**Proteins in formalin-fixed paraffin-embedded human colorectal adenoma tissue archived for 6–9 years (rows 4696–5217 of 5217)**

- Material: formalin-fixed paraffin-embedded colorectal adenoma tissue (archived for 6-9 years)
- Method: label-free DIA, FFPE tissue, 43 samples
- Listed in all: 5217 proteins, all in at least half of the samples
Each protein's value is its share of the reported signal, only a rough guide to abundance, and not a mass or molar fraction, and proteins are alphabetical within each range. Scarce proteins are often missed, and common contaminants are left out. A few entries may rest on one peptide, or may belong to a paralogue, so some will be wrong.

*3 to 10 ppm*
gene	protein name
ABCC4	ATP-binding cassette sub-family C member 4
ACAP2	Arf-GAP with coiled-coil, ANK repeat and PH domain-containing protein 2
ADAM15	Disintegrin and metalloproteinase domain-containing protein 15
ADAM17	Disintegrin and metalloproteinase domain-containing protein 17
ADAM9	Disintegrin and metalloproteinase domain-containing protein 9
ADAP1	Arf-GAP with dual PH domain-containing protein 1
ADCK5	Uncharacterized aarF domain-containing protein kinase 5
ADGRG1	Adhesion G-protein coupled receptor G1
AFAP1	Actin filament-associated protein 1
AFMID	Kynurenine formamidase
AGPAT1	1-acyl-sn-glycerol-3-phosphate acyltransferase alpha
AKAP5	A-kinase anchor protein 5
AKT1	RAC-alpha serine/threonine-protein kinase
ALDH1A2	Retinal dehydrogenase 2
ALG1	Chitobiosyldiphosphodolichol beta-mannosyltransferase
ALG3	Dol-P-Man:Man(5)GlcNAc(2)-PP-Dol alpha-1,3-mannosyltransferase
ALOX5	Polyunsaturated fatty acid 5-lipoxygenase
ANAPC1	Anaphase-promoting complex subunit 1
ANAPC4	Anaphase-promoting complex subunit 4
ANKLE2	Ankyrin repeat and LEM domain-containing protein 2
ANKRD13A	Ankyrin repeat domain-containing protein 13A
ANKRD17	Ankyrin repeat domain-containing protein 17
ANKS1A	Ankyrin repeat and SAM domain-containing protein 1A
ARAF	Serine/threonine-protein kinase A-Raf
ARG1	Arginase-1
ARHGAP12	Rho GTPase-activating protein 12
ARHGAP21	Rho GTPase-activating protein 21
ARHGAP25	Rho GTPase-activating protein 25
ARHGEF40	Rho guanine nucleotide exchange factor 40
ARNT	Aryl hydrocarbon receptor nuclear translocator
ASAP2	Arf-GAP with SH3 domain, ANK repeat and PH domain-containing protein 2
ASCC1	Activating signal cointegrator 1 complex subunit 1
ATG16L1	Autophagy-related protein 16-1
ATP11B	Phospholipid-transporting ATPase IF
ATP2C2	Calcium-transporting ATPase type 2C member 2
ATP6AP2	Renin receptor
ATP7A	Copper-transporting ATPase 1
ATRX	Transcriptional regulator ATRX
B3GALT6	Beta-1,3-galactosyltransferase 6
B3GAT3	Galactosylgalactosylxylosylprotein 3-beta-glucuronosyltransferase 3
B4GALT7	Beta-1,4-galactosyltransferase 7
BAG1	BAG family molecular chaperone regulator 1
BAG2	BAG family molecular chaperone regulator 2
BAZ2A	Bromodomain adjacent to zinc finger domain protein 2A
BCR	Breakpoint cluster region protein
BECN1	Beclin-1
BET1	BET1 homolog
BICDL2	BICD family-like cargo adapter 2
BIRC6	Dual E2 ubiquitin-conjugating enzyme/E3 ubiquitin-protein ligase BIRC6
BOD1L1	Biorientation of chromosomes in cell division protein 1-like 1
BORCS5	BLOC-1-related complex subunit 5
BORCS6	BLOC-1-related complex subunit 6
BRAT1	Integrator complex assembly factor BRAT1
BRD1	Bromodomain-containing protein 1
BRMS1	Breast cancer metastasis-suppressor 1
BSDC1	BSD domain-containing protein 1
BTAF1	TATA-binding protein-associated factor 172
BTD	Biotinidase
C11orf52	Uncharacterized protein C11orf52
C1QA	Complement C1q subcomponent subunit A
C2	Complement C2
C6orf132	Uncharacterized protein C6orf132
C8B	Complement component C8 beta chain
C9orf78	Splicing factor C9orf78
CAAP1	Caspase activity and apoptosis inhibitor 1
CASP10	Caspase-10
CAV2	Caveolin-2
CCDC186	Coiled-coil domain-containing protein 186
CCDC88B	Coiled-coil domain-containing protein 88B
CCNDBP1	Cyclin-D1-binding protein 1
CD163L1	Scavenger receptor cysteine-rich type 1 protein M160
CD276	CD276 antigen
CDC23	Cell division cycle protein 23 homolog
CDC42BPG	Serine/threonine-protein kinase MRCK gamma
CDK12	Cyclin-dependent kinase 12
CDK6	Cyclin-dependent kinase 6
CDYL	Chromodomain Y-like protein
CEP152	Centrosomal protein of 152 kDa
CERT1	Ceramide transfer protein
CES3	Carboxylesterase 3
CHAF1B	Chromatin assembly factor 1 subunit B
CHEK2	Serine/threonine-protein kinase Chk2
CHUK	Inhibitor of nuclear factor kappa-B kinase subunit alpha
CLASP1	CLIP-associating protein 1
CLCN7	H(+)/Cl(-) exchange transporter 7
CLP1	Polyribonucleotide 5'-hydroxyl-kinase Clp1
COL5A3	Collagen alpha-3(V) chain
COMMD4	COMM domain-containing protein 4
COMMD5	COMM domain-containing protein 5
COMMD8	COMM domain-containing protein 8
COX15	Heme A synthase COX15
COX19	Cytochrome c oxidase assembly protein COX19
CRACR2A	EF-hand calcium-binding domain-containing protein 4B
CRACR2B	EF-hand calcium-binding domain-containing protein 4A
CRMP1	Dihydropyrimidinase-related protein 1
CROCC	Rootletin
CSTF2T	Cleavage stimulation factor subunit 2 tau variant
CTDSP1	Carboxy-terminal domain RNA polymerase II polypeptide A small phosphatase 1
CTDSPL2	CTD small phosphatase-like protein 2
CTU1	Cytoplasmic tRNA 2-thiolation protein 1
CYBA	Cytochrome b-245 light chain
CYBC1	Cytochrome b-245 chaperone 1
CYP20A1	Cytochrome P450 20A1
CYP2J2	Cytochrome P450 2J2
DAGLB	Diacylglycerol lipase-beta
DCAF5	DDB1- and CUL4-associated factor 5
DDX31	ATP-dependent DNA helicase DDX31
DGKQ	Diacylglycerol kinase theta
DICER1	Endoribonuclease Dicer
DIMT1	Dimethyladenosine transferase
DMD	Dystrophin
DNAJC21	DnaJ homolog subfamily C member 21
DNAJC5	DnaJ homolog subfamily C member 5
DOCK11	Dedicator of cytokinesis protein 11
DOK2	Docking protein 2
DPH1	2-(3-amino-3-carboxypropyl)histidine synthase subunit 1
DPH5	Diphthine methyl ester synthase
DST	Dystonin
DTNA	Dystrobrevin alpha
DTX2	Probable E3 ubiquitin-protein ligase DTX2
DVL3	Segment polarity protein dishevelled homolog DVL-3
DYM	Dymeclin
DYNLT3	Dynein light chain Tctex-type 3
ECHDC2	Enoyl-CoA hydratase domain-containing protein 2, mitochondrial
EFEMP2	EGF-containing fibulin-like extracellular matrix protein 2
EFNB2	Ephrin-B2
EHF	ETS homologous factor
EIF1AD	Probable RNA-binding protein EIF1AD
EIF4ENIF1	Eukaryotic translation initiation factor 4E transporter
EIF4G3	Eukaryotic translation initiation factor 4 gamma 3
ELF3	ETS-related transcription factor Elf-3
ELMO2	Engulfment and cell motility protein 2
ELP2	Elongator complex protein 2
EP400	E1A-binding protein p400
EPB41L4B	Band 4.1-like protein 4B
EPB41L5	Band 4.1-like protein 5
EPB42	Protein 4.2
EPM2A	Laforin, isoform 9
ERN2	Serine/threonine-protein kinase/endoribonuclease IRE2
EVPL	Envoplakin
F12	Coagulation factor XII
FAM114A2	Protein FAM114A2
FAM120B	Constitutive coactivator of peroxisome proliferator-activated receptor gamma
FAM50A	Protein FAM50A
FAM83G	Protein FAM83G
FAS	Tumor necrosis factor receptor superfamily member 6
FCF1	rRNA-processing protein FCF1 homolog
FHIP1B	FHF complex subunit HOOK-interacting protein 1B
FHOD1	FH1/FH2 domain-containing protein 1
FMN1	Formin-1
FNBP4	Formin-binding protein 4
FNDC3A	Fibronectin type-III domain-containing protein 3A
FNDC3B	Fibronectin type III domain-containing protein 3B
FOXO3	Forkhead box protein O3
FOXP1	Forkhead box protein P1
FRYL	Protein furry homolog-like
FYB1	FYN-binding protein 1
GGT6	Glutathione hydrolase 6
GINS3	DNA replication complex GINS protein PSF3
GMEB1	Glucocorticoid modulatory element-binding protein 1
GPAT3	Glycerol-3-phosphate acyltransferase 3
GPATCH8	G patch domain-containing protein 8
GPC4	Glypican-4
GPN1	GPN-loop GTPase 1
GPRIN3	G protein-regulated inducer of neurite outgrowth 3
GRB7	Growth factor receptor-bound protein 7
GTF2E2	Transcription initiation factor IIE subunit beta
GTPBP10	GTP-binding protein 10
GTPBP3	5-taurinomethyluridine-[tRNA] synthase subunit GTPB3, mitochondrial
GTPBP6	Putative GTP-binding protein 6
HDDC3	Guanosine-3',5'-bis(diphosphate) 3'-pyrophosphohydrolase MESH1
HELZ	Probable helicase with zinc finger domain
HEMK2	Methyltransferase HEMK2
HIRA	Protein HIRA
HLA-E	HLA class I histocompatibility antigen, alpha chain E
HMCES	Abasic site processing protein HMCES
HMG20A	High mobility group protein 20A
HOOK2	Protein Hook homolog 2
HS2ST1	Heparan sulfate 2-O-sulfotransferase 1
IAH1	Isoamyl acetate-hydrolyzing esterase 1 homolog
IFIT5	Interferon-induced protein with tetratricopeptide repeats 5
IFT20	Intraflagellar transport protein 20 homolog
IGHV4-28	Immunoglobulin heavy variable 4-28
IKBKB	Inhibitor of nuclear factor kappa-B kinase subunit beta
IKBKG	NF-kappa-B essential modulator
INTS2	Integrator complex subunit 2
INTS4	Integrator complex subunit 4
INTS6	Integrator complex subunit 6
IPO11	Importin-11
IRAK4	Interleukin-1 receptor-associated kinase 4
IRF2BPL	Probable E3 ubiquitin-protein ligase IRF2BPL
IRF4	Interferon regulatory factor 4
JAG1	Protein jagged-1
KALRN	Kalirin
KCNN4	Intermediate conductance calcium-activated potassium channel protein 4
KHNYN	Protein KHNYN
KIAA0319L	Dyslexia-associated protein KIAA0319-like protein
KIAA1671	Uncharacterized protein KIAA1671
KIF1B	Kinesin-like protein KIF1B
KIFBP	KIF-binding protein
KLF13	Krueppel-like factor 13
KLF16	Krueppel-like factor 16
KNOP1	Lysine-rich nucleolar protein 1
LAMTOR2	Ragulator complex protein LAMTOR2
LONP2	Lon protease homolog 2, peroxisomal
LPGAT1	Acyl-CoA:lysophosphatidylglycerol acyltransferase 1
LRATD1	Protein LRATD1
LRWD1	Leucine-rich repeat and WD repeat-containing protein 1
LYRM2	LYR motif-containing protein 2
MACO1	Macoilin
MAEA	E3 ubiquitin-protein transferase MAEA
MALSU1	Mitochondrial assembly of ribosomal large subunit protein 1
MAOB	Amine oxidase [flavin-containing] B
MAP3K20	Mitogen-activated protein kinase kinase kinase 20
MATN2	Matrilin-2
MBD3	Methyl-CpG-binding domain protein 3
MBLAC2	Acyl-coenzyme A thioesterase MBLAC2
MDK	Midkine
MED11	Mediator of RNA polymerase II transcription subunit 11
MED16	Mediator of RNA polymerase II transcription subunit 16
MEN1	Menin
METTL15	12S rRNA N(4)-cytidine methyltransferase METTL15
MIB1	E3 ubiquitin-protein ligase MIB1
MINDY1	Ubiquitin carboxyl-terminal hydrolase MINDY-1
MKRN1	E3 ubiquitin-protein ligase makorin-1
MLF2	Myeloid leukemia factor 2
MLKL	Mixed lineage kinase domain-like protein
MLST8	Target of rapamycin complex subunit LST8
MMP9	Matrix metalloproteinase-9
MORC2	ATPase MORC2
MRGBP	MRG/MORF4L-binding protein
MROH1	Maestro heat-like repeat-containing protein family member 1
MRPL30	Large ribosomal subunit protein uL30m
MSH3	DNA mismatch repair protein Msh3
MSL1	Male-specific lethal 1 homolog
MT2A/MT1G/MT1X	Metallothionein-2
MTFR1L	Mitochondrial fission regulator 1-like
MTHFR	Methylenetetrahydrofolate reductase (NADPH)
MTMR1	Phosphatidylinositol-3-phosphate phosphatase MTMR1
MTMR3	Phosphatidylinositol-3,5-bisphosphate 3-phosphatase MTMR3
MX1	Interferon-induced GTP-binding protein Mx1
MXRA5	Matrix-remodeling-associated protein 5
MYCBP2	E3 ubiquitin-protein ligase MYCBP2
MYL4	Myosin light chain 4
MYO19	Unconventional myosin-XIX
MYO1F	Unconventional myosin-If
MYO1G	Unconventional myosin-Ig
N4BP1	NEDD4-binding protein 1
NADK	NAD kinase
NAT1	Arylamine N-acetyltransferase 1
NBEAL1	Neurobeachin-like protein 1
NCOR2	Nuclear receptor corepressor 2
NDUFAB1	Acyl carrier protein, mitochondrial
NECTIN4	Nectin-4
NEDD1	Protein NEDD1
NFIB	Nuclear factor 1 B-type
NISCH	Nischarin
NKIRAS2	NF-kappa-B inhibitor-interacting Ras-like protein 2
NME7	Nucleoside diphosphate kinase homolog 7
NMI	N-myc-interactor
NOM1	Nucleolar MIF4G domain-containing protein 1
NOMO1	BOS complex subunit NOMO1
NOSTRIN	Nostrin
NQO2	Ribosyldihydronicotinamide dehydrogenase [quinone]
NR2C2AP	Nuclear receptor 2C2-associated protein
NSMCE3	Non-structural maintenance of chromosomes element 3 homolog
NSUN5	28S rRNA (cytosine-C(5))-methyltransferase
NTHL1	Endonuclease III-like protein 1
NUDT14	Uridine diphosphate glucose pyrophosphatase NUDT14
NUDT16L1	Tudor-interacting repair regulator protein
NUP42	Nucleoporin NUP42
NXPE1	NXPE family member 1
OMA1	Metalloendopeptidase OMA1, mitochondrial
ORC4	Origin recognition complex subunit 4
OSBPL10	Oxysterol-binding protein-related protein 10
OSBPL5	Oxysterol-binding protein-related protein 5
OSGEPL1	tRNA N6-adenosine threonylcarbamoyltransferase, mitochondrial
OXR1	Oxidation resistance protein 1
P4HA2	Prolyl 4-hydroxylase subunit alpha-2
PALM2AKAP2	PALM2-AKAP2 fusion protein
PANK1	Pantothenate kinase 1
PARG	Poly(ADP-ribose) glycohydrolase
PCID2	PCI domain-containing protein 2
PCOLCE	Procollagen C-endopeptidase enhancer 1
PECAM1	Platelet endothelial cell adhesion molecule
PEX1	Peroxisomal ATPase PEX1
PEX13	Peroxisomal membrane protein PEX13
PIEZO1	Piezo-type mechanosensitive ion channel component 1
PIR	Pirin
PITPNM1	Membrane-associated phosphatidylinositol transfer protein 1
PKIG	cAMP-dependent protein kinase inhibitor gamma
PKN1	Serine/threonine-protein kinase N1
PLA2G2A	Phospholipase A2, membrane associated
PLA2G4F	Cytosolic phospholipase A2 zeta
PLD1	Phospholipase D1
PLXDC2	Plexin domain-containing protein 2
PLXNA2	Plexin-A2
POGZ	Pogo transposable element with ZNF domain
POLR3D	DNA-directed RNA polymerase III subunit RPC4
PPP1R10	Serine/threonine-protein phosphatase 1 regulatory subunit 10
PPP2R5C	Serine/threonine-protein phosphatase 2A 56 kDa regulatory subunit gamma isoform
PRAG1	Inactive tyrosine-protein kinase PRAG1
PRCP	Lysosomal Pro-X carboxypeptidase
PRELP	Prolargin
PRR12	Proline-rich protein 12
PSME4	Proteasome activator complex subunit 4
PSTPIP2	Proline-serine-threonine phosphatase-interacting protein 2
PTAR1	Protein prenyltransferase alpha subunit repeat-containing protein 1
PTGS1	Prostaglandin G/H synthase 1
PTK6	Protein-tyrosine kinase 6
PTPN18	Tyrosine-protein phosphatase non-receptor type 18
PTPRG	Receptor-type tyrosine-protein phosphatase gamma
PUS7	Pseudouridylate synthase 7 homolog
PWP1	Periodic tryptophan protein 1 homolog
PWP2	Periodic tryptophan protein 2 homolog
RAB43	Ras-related protein Rab-43
RALB	Ras-related protein Ral-B
RBBP5	Retinoblastoma-binding protein 5
RBM45	RNA-binding protein 45
RBM6	RNA-binding protein 6
RBMX2	RNA-binding motif protein, X-linked 2
RBSN	Rabenosyn-5
RCN2	Reticulocalbin-2
REL	Proto-oncogene c-Rel
RFC1	Replication factor C subunit 1
RHBDF1	Inactive rhomboid protein 1
RIGI	Antiviral innate immune response receptor RIG-I
RILP	Rab-interacting lysosomal protein
RIN1	Ras and Rab interactor 1
RNASEH2A	Ribonuclease H2 subunit A
RNF14	E3 ubiquitin-protein ligase RNF14
RNF214	RING finger protein 214
RPL7L1	Ribosomal protein uL30-like
RPP38	Ribonuclease P protein subunit p38
RPS6KB1	Ribosomal protein S6 kinase beta-1
RREB1	Ras-responsive element-binding protein 1
RSL24D1	Probable ribosome biogenesis protein RLP24
RSRC2	Arginine/serine-rich coiled-coil protein 2
RTF2	Replication termination factor 2
RTKN	Rhotekin
RTN4IP1	NAD(P)H oxidoreductase RTN4IP1, mitochondrial
SAP130	Histone deacetylase complex subunit SAP130
SBF2	Myotubularin-related protein 13
SCYL3	Protein-associating with the carboxyl-terminal domain of ezrin
SEMA4B	Semaphorin-4B
SERPIND1	Heparin cofactor 2
SERPINE2	Glia-derived nexin
SETD1A	Histone-lysine N-methyltransferase SETD1A
SETD7	Histone-lysine N-methyltransferase SETD7
SFSWAP	Splicing factor, suppressor of white-apricot homolog
SFXN4	Sideroflexin-4
SGCE	Epsilon-sarcoglycan
SH2B1	SH2B adapter protein 1
SH3D19	SH3 domain-containing protein 19
SH3PXD2A	SH3 and PX domain-containing protein 2A
SHOC2	Leucine-rich repeat protein SHOC-2
SHROOM1	Protein Shroom1
SHROOM2	Protein Shroom2
SIL1	Nucleotide exchange factor SIL1
SIPA1L3	Signal-induced proliferation-associated 1-like protein 3
SIRT3	NAD-dependent protein deacetylase sirtuin-3, mitochondrial
SLC25A35	Solute carrier family 25 member 35
SLC26A6	Solute carrier family 26 member 6
SLC4A1AP	Kanadaptin
SLC4A2	Anion exchange protein 2
SLC4A4	Electrogenic sodium bicarbonate cotransporter 1
SLC4A7	Sodium bicarbonate cotransporter 3
SLC9A6	Sodium/hydrogen exchanger 6
SMARCD1	SWI/SNF-related matrix-associated actin-dependent regulator of chromatin subfamily D member 1
SMC6	Structural maintenance of chromosomes protein 6
SMG9	Nonsense-mediated mRNA decay factor SMG9
SMN1	Survival motor neuron protein
SMPDL3B	Acid sphingomyelinase-like phosphodiesterase 3b
SNX8	Sorting nexin-8
SPECC1	Cytospin-B
SPEN	Msx2-interacting protein
SPHK2	Sphingosine kinase 2
SRCAP	Helicase SRCAP
STK38L	Serine/threonine-protein kinase 38-like
SYNJ2	Synaptojanin-2
SYNM	Synemin
SYNPO	Synaptopodin
TAB1	TGF-beta-activated kinase 1 and MAP3K7-binding protein 1
TAF6	Transcription initiation factor TFIID subunit 6
TARBP2	RISC-loading complex subunit TARBP2
TASOR	Protein TASOR
TBC1D22A	TBC1 domain family member 22A
TCEAL4	Transcription elongation factor A protein-like 4
TCF20	Transcription factor 20
TCF25	Ribosome quality control complex subunit TCF25
TECPR1	Tectonin beta-propeller repeat-containing protein 1
TESC	Calcineurin B homologous protein 3
TIMMDC1	Complex I assembly factor TIMMDC1, mitochondrial
TMBIM6	Transmembrane BAX inhibitor motif containing 6
TMEM102	Transmembrane protein 102
TMEM120A	Transmembrane protein 120A
TMEM165	Putative divalent cation/proton antiporter TMEM165
TMEM263	Transmembrane protein 263
TMEM59	Transmembrane protein 59
TMTC3	Protein O-mannosyl-transferase TMTC3
TNIK	TRAF2 and NCK-interacting protein kinase
TNPO2	Transportin-2
TOMM22	Mitochondrial import receptor subunit TOM22 homolog
TPBG	Trophoblast glycoprotein
TRAFD1	TRAF-type zinc finger domain-containing protein 1
TRAPPC1	Trafficking protein particle complex subunit 1
TRAPPC11	Trafficking protein particle complex subunit 11
TRAPPC12	Trafficking protein particle complex subunit 12
TRAPPC8	Trafficking protein particle complex subunit 8
TRIM24	Transcription intermediary factor 1-alpha
TRIM38	E3 ubiquitin-protein ligase TRIM38
TRMT6	tRNA (adenine(58)-N(1))-methyltransferase non-catalytic subunit TRM6
TRPT1	tRNA 2'-phosphotransferase 1
TUFT1	Tuftelin
TXNDC11	Thioredoxin domain-containing protein 11
TXNDC9	Thioredoxin domain-containing protein 9
UBE2C	Ubiquitin-conjugating enzyme E2 C
UBE2E3	Ubiquitin-conjugating enzyme E2 E3
UBE2G2	Ubiquitin-conjugating enzyme E2 G2
UBR1	E3 ubiquitin-protein ligase UBR1
UBR7	Putative E3 ubiquitin-protein ligase UBR7
UCKL1	Uridine-cytidine kinase-like 1
UEVLD	Ubiquitin-conjugating enzyme E2 variant 3
UGT8	2-hydroxyacylsphingosine 1-beta-galactosyltransferase
UHRF1	E3 ubiquitin-protein ligase UHRF1
UPF2	Regulator of nonsense transcripts 2
UPF3B	Regulator of nonsense transcripts 3B
USP12	Ubiquitin carboxyl-terminal hydrolase 12
USP4	Ubiquitin carboxyl-terminal hydrolase 4
USP54	Ubiquitin carboxyl-terminal hydrolase 54
VAMP4	Vesicle-associated membrane protein 4
VARS2	Valine--tRNA ligase, mitochondrial
VIRMA	Protein virilizer homolog
VPS41	Vacuolar protein sorting-associated protein 41 homolog
VPS8	Vacuolar protein sorting-associated protein 8 homolog
WAC	WW domain-containing adapter protein with coiled-coil
WASHC3	WASH complex subunit 3
WDR26	WD repeat-containing protein 26
WDR4	tRNA (guanine-N(7)-)-methyltransferase non-catalytic subunit WDR4
WDR59	GATOR2 complex protein WDR59
WDR7	WD repeat-containing protein 7
WIZ	Protein Wiz
YTHDF1	YTH domain-containing family protein 1
ZC3H13	Zinc finger CCCH domain-containing protein 13
ZC3H7A	Zinc finger CCCH domain-containing protein 7A
ZC3H7B	Zinc finger CCCH domain-containing protein 7B
ZFAND2B	AN1-type zinc finger protein 2B
ZNF687	Zinc finger protein 687

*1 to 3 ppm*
gene	description
AASDHPPT	L-aminoadipate-semialdehyde dehydrogenase-phosphopantetheinyl transferase
ANKRD44	Serine/threonine-protein phosphatase 6 regulatory ankyrin repeat subunit B
ARHGAP30	Rho GTPase-activating protein 30
ARHGAP5	Rho GTPase-activating protein 5
ATG4C	Cysteine protease ATG4C
B3GALT5	Beta-1,3-galactosyltransferase 5
B3GNT7	UDP-GlcNAc:betaGal beta-1,3-N-acetylglucosaminyltransferase 7
BAZ1A	Bromodomain adjacent to zinc finger domain protein 1A
BTBD2	BTB/POZ domain-containing protein 2
C2orf72	Uncharacterized protein C2orf72
CASP4	Caspase-4
CCNL1	Cyclin-L1
CNOT7	CCR4-NOT transcription complex subunit 7
COMMD6	COMM domain-containing protein 6
CRELD2	Protein disulfide isomerase CRELD2
CRTAP	Cartilage-associated protein
CTCF	Transcriptional repressor CTCF
DCAF1	DDB1- and CUL4-associated factor 1
ENTPD4	Ectonucleoside triphosphate diphosphohydrolase 4
EOGT	EGF domain-specific O-linked N-acetylglucosamine transferase
ERGIC2	Endoplasmic reticulum-Golgi intermediate compartment protein 2
EXOG	Nuclease EXOG, mitochondrial
FNTB	Protein farnesyltransferase subunit beta
GALNS	N-acetylgalactosamine-6-sulfatase
GNPTG	N-acetylglucosamine-1-phosphotransferase subunit gamma
HECTD1	E3 ubiquitin-protein ligase HECTD1
INTS12	Integrator complex subunit 12
ITFG1	T-cell immunomodulatory protein
KDM6A	Lysine-specific demethylase 6A
KIF4A	Chromosome-associated kinesin KIF4A
MAD2L1	Mitotic spindle assembly checkpoint protein MAD2A
MAGED1	Melanoma-associated antigen D1
MANBAL	Protein MANBAL
MED24	Mediator of RNA polymerase II transcription subunit 24
MED6	Mediator of RNA polymerase II transcription subunit 6
MFSD9	Major facilitator superfamily domain-containing protein 9
MGAT5	Alpha-1,6-mannosylglycoprotein 6-beta-N-acetylglucosaminyltransferase A
MPHOSPH10	U3 small nucleolar ribonucleoprotein protein MPP10
MTA3	Metastasis-associated protein MTA3
MTMR2	Phosphatidylinositol-3,5-bisphosphate 3-phosphatase MTMR2
NCDN	Neurochondrin
NUDT15	Nucleotide triphosphate diphosphatase NUDT15
PIGBOS1	Protein PIGBOS1
PIK3CA	Phosphatidylinositol 4,5-bisphosphate 3-kinase catalytic subunit alpha isoform
POM121C	Nuclear envelope pore membrane protein POM 121C
PRRC2B	Protein PRRC2B
PTPN9	Tyrosine-protein phosphatase non-receptor type 9
PVR	Poliovirus receptor
RBKS	Ribokinase
RGL2	Ral guanine nucleotide dissociation stimulator-like 2
RNF123	E3 ubiquitin-protein ligase RNF123
RRAGC	Ras-related GTP-binding protein C
RRBP1	
RUSF1	RUS family member 1
SDE2	Splicing regulator SDE2
SEPSECS	O-phosphoseryl-tRNA(Sec) selenium transferase
SERPINA4	Kallistatin
SH3BP4	SH3 domain-binding protein 4
SMAD3	Mothers against decapentaplegic homolog 3
SP3	Transcription factor Sp3
STX3	Syntaxin-3
TNS2	Tensin-2
TRMT61B	tRNA (adenine(58)-N(1))-methyltransferase, mitochondrial
TSR3	18S rRNA aminocarboxypropyltransferase
USP11	Ubiquitin carboxyl-terminal hydrolase 11
VPS26C	Vacuolar protein sorting-associated protein 26C
WDHD1	WD repeat and HMG-box DNA-binding protein 1
ZBED1	E3 SUMO-protein ligase ZBED1
ZFAND1	AN1-type zinc finger protein 1
ZMYM2	Zinc finger MYM-type protein 2
ZNRD2	Protein ZNRD2

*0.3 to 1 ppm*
gene	name
ABL1	Tyrosine-protein kinase ABL1
DCP1A	mRNA-decapping enzyme 1A
SH3YL1	SH3 domain-containing YSC84-like protein 1